Title: procollagen-proline 3-dioxygenase (P3h3), Rattus norvegicus [B5DFB0]

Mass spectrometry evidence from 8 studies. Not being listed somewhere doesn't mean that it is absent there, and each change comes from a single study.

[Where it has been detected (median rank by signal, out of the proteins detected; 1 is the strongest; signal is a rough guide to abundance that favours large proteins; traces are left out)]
bone marrow mesenchymal stromal cells	no. 1100 of 7300 (1 study)
periodontal ligament	no. 410 of 600 (1 study)
cardiomyocyte-neuron co-culture	no. 970 of 2500 (1 study)
cardiac fibroblasts	no. 1100 of 2800 (1 study)
R28 cells	no. 1600 of 4200 (1 study)
ovary	no. 1500 of 2400 (1 study)
cardiomyocytes	no. 2000 of 3000 (1 study)
atrial cardiomyocytes	no. 2800 of 4400 (1 study)

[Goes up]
neonatal rat ventricular myocytes in culture; Tbx18 transduction vs GFP transduction: 2.1-fold (n=5)

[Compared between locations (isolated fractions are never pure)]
Rattus norvegicus; cardiac fibroblasts vs cardiomyocytes: 3.3-fold higher (n=3)